**Rab27a-APEX2 versus cytosolic APEX2 proximity labelling in human umbilical vein endothelial cells**

Human umbilical vein endothelial cells expressed the peroxidase APEX2 fused to Rab27a, a small GTPase that sits on Weibel-Palade bodies, the endothelial storage granules for von Willebrand factor and P-selectin. Adding biotin-phenol and hydrogen peroxide briefly biotinylates proteins within roughly 20 nanometres of the enzyme, and these were captured on streptavidin. A cytosolic APEX2 carrying a nuclear export signal served as the reference, so proteins enriched over it lie close to Rab27a rather than being generally cytosolic.

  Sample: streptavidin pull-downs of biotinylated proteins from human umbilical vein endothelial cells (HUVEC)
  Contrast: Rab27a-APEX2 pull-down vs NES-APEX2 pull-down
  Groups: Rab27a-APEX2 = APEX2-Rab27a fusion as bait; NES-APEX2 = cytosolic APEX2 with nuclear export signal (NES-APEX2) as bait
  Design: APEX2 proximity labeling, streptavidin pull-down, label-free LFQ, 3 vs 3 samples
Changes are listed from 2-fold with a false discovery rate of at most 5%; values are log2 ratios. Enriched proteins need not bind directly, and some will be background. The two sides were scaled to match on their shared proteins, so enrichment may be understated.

Of 2704 proteins compared, 75 were enriched.

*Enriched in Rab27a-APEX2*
Gene name	Accession	Protein	Log2 ratio	Replicates agreeing
TGOLN2	O43493	Trans-Golgi network integral membrane protein 2	+3.5	3/3
RAB3D	O95716	Ras-related protein Rab-3D	+3.5	3/3
SYTL4	Q96C24	Synaptotagmin-like protein 4	+3.4	3/3
MYRIP	Q8NFW9	Rab effector MyRIP	+3.2	3/3
CPD	O75976	Carboxypeptidase D	+3.2	3/3
STXBP1	P61764	Syntaxin-binding protein 1	+3.1	3/3
GOSR1	O95249	Golgi SNAP receptor complex member 1	+3.1	3/3
PDXDC1	Q6P996	Pyridoxal-dependent decarboxylase domain-containing protein 1	+3.0	3/3
SPIRE1	Q08AE8	Protein spire homolog 1	+2.7	3/3
ARFIP2	P53365	Arfaptin-2	+2.6	3/3
STX16	O14662	Syntaxin-16	+2.6	3/3
RAB11B	Q15907	Ras-related protein Rab-11B	+2.5	3/3
GOLGA4	Q13439	Golgin subfamily A member 4	+2.5	3/3
MAN1B1	Q9UKM7	Endoplasmic reticulum mannosyl-oligosaccharide 1,2-alpha-mannosidase	+2.3	3/3
ATP6V0A2	Q9Y487	V-type proton ATPase 116 kDa subunit a 2	+2.3	3/3
ZDHHC13	Q8IUH4	Palmitoyltransferase ZDHHC13	+2.1	3/3
ACBD3	Q9H3P7	Golgi resident protein GCP60	+2.1	3/3
VTI1A	Q96AJ9	Vesicle transport through interaction with t-SNAREs homolog 1A	+2.1	3/3
ICAM2	P13598	Intercellular adhesion molecule 2	+2.1	3/3
ATP9A	O75110	Probable phospholipid-transporting ATPase IIA	+2.1	3/3
TRIP11	Q15643	Thyroid receptor-interacting protein 11	+2.0	3/3
TMF1	P82094	TATA element modulatory factor	+2.0	3/3
ZDHHC17	Q8IUH5	Palmitoyltransferase ZDHHC17	+1.9	3/3
GOPC	Q9HD26	Golgi-associated PDZ and coiled-coil motif-containing protein	+1.9	3/3
VPS13B	Q7Z7G8	Intermembrane lipid transfer protein VPS13B	+1.9	3/3
RAB6A	P20340	Ras-related protein Rab-6A	+1.9	3/3
NAPG	Q99747	Gamma-soluble NSF attachment protein	+1.8	3/3
MON2	Q7Z3U7	Protein MON2 homolog	+1.8	3/3
SLC30A6	Q6NXT4	Zinc transporter 6	+1.7	3/3
DYM	Q7RTS9	Dymeclin	+1.7	3/3
PODXL	O00592	Podocalyxin	+1.7	3/3
SLC30A5	Q8TAD4	Proton-coupled zinc antiporter SLC30A5	+1.7	3/3
DNAJC5	Q9H3Z4	DnaJ homolog subfamily C member 5	+1.7	3/3
STX3	Q13277	Syntaxin-3	+1.7	3/3
OCIAD1	Q9NX40	OCIA domain-containing protein 1	+1.7	3/3
SLC35E1	Q96K37	Solute carrier family 35 member E1	+1.6	3/3
GOLGA3	Q08378	Golgin subfamily A member 3	+1.6	3/3
LDLR	P01130	Low-density lipoprotein receptor	+1.6	3/3
ZFPL1	O95159	Zinc finger protein-like 1	+1.6	3/3
TBC1D22A	Q8WUA7	TBC1 domain family member 22A	+1.5	3/3
UGCG	Q16739	Ceramide glucosyltransferase	+1.5	3/3
ARL1	P40616	ADP-ribosylation factor-like protein 1	+1.5	3/3
GOLGB1	Q14789	Golgin subfamily B member 1	+1.4	3/3
GOLPH3	Q9H4A6	Golgi phosphoprotein 3	+1.4	3/3
RHOC	P08134	Rho-related GTP-binding protein RhoC	+1.4	3/3
SCAMP1	O15126	Secretory carrier-associated membrane protein 1	+1.4	3/3
ARFGEF1	Q9Y6D6	Brefeldin A-inhibited guanine nucleotide-exchange protein 1	+1.4	3/3
RHBDD2	Q6NTF9	Rhomboid domain-containing protein 2	+1.3	3/3
GCC1	Q96CN9	GRIP and coiled-coil domain-containing protein 1	+1.3	2/2
VPS51	Q9UID3	Vacuolar protein sorting-associated protein 51 homolog	+1.3	3/3
GCC2	Q8IWJ2	GRIP and coiled-coil domain-containing protein 2	+1.3	3/3
VAMP3/VAMP2	Q15836	Vesicle-associated membrane protein 3	+1.3	3/3
APP	P05067	Amyloid-beta precursor protein	+1.2	3/3
SCFD1	Q8WVM8	Sec1 family domain-containing protein 1	+1.2	3/3
STX12	Q86Y82	Syntaxin-12	+1.2	3/3
LNPEP	Q9UIQ6	Leucyl-cystinyl aminopeptidase	+1.2	3/3
TFRC	P02786	Transferrin receptor protein 1	+1.2	3/3
LRBA	P50851	Lipopolysaccharide-responsive and beige-like anchor protein	+1.2	3/3
COG5	Q9UP83	Conserved oligomeric Golgi complex subunit 5	+1.2	3/3
ADAM9	Q13443	Disintegrin and metalloproteinase domain-containing protein 9	+1.2	3/3
SNAP29	O95721	Synaptosomal-associated protein 29	+1.2	3/3
CRACR2A	Q9BSW2	EF-hand calcium-binding domain-containing protein 4B	+1.2	3/3
OSBPL11	Q9BXB4	Oxysterol-binding protein-related protein 11	+1.2	3/3
PI4K2A	Q9BTU6	Phosphatidylinositol 4-kinase type 2-alpha	+1.2	3/3
PLD1	Q13393	Phospholipase D1	+1.2	3/3
GOLGA5	Q8TBA6	Golgin subfamily A member 5	+1.1	3/3
ECE1	P42892	Endothelin-converting enzyme 1	+1.1	3/3
VPS45	Q9NRW7	Vacuolar protein sorting-associated protein 45	+1.1	3/3
COG7	P83436	Conserved oligomeric Golgi complex subunit 7	+1.1	3/3
CEMIP2	Q9UHN6	Cell surface hyaluronidase CEMIP2	+1.1	3/3
ITGB5	P18084	Integrin beta-5	+1.1	3/3
NSDHL	Q15738	Sterol-4-alpha-carboxylate 3-dehydrogenase, decarboxylating	+1.1	3/3
YIF1B	Q5BJH7	Protein YIF1B	+1.1	3/3
TMEM43	Q9BTV4	Transmembrane protein 43	+1.0	3/3
RMDN3	Q96TC7	Regulator of microtubule dynamics protein 3	+1.0	3/3

Known Weibel-Palade body machinery is enriched, including the Rab27a effectors MyRIP and synaptotagmin-like protein 4 (Slp4-a), Rab3D and the SM protein STXBP1 (Munc18-1). Many trans-Golgi network and Golgi proteins also rise, such as TGOLN2, GOSR1, STX16, golgin-245 (GOLGA4) and GMAP-210 (TRIP11), consistent with these granules budding from the trans-Golgi network. The fusion protein is overexpressed, so some of this Golgi signal may also come from bait passing through or mislocalized to the Golgi.